# Platelet receptor Gi24 (VSIR) in Macaca mulatta [F7F6S6]

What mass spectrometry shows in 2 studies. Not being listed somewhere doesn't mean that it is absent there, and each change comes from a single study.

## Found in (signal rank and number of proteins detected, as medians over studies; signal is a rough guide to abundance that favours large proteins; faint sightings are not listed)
• seminal plasma; rank 910 of 1600 (1 study)
• spleen; rank 2300 of 6400 (1 study)
• lung; rank 3400 of 6200 (1 study)
• ileocecum; rank 3200 of 5300 (1 study)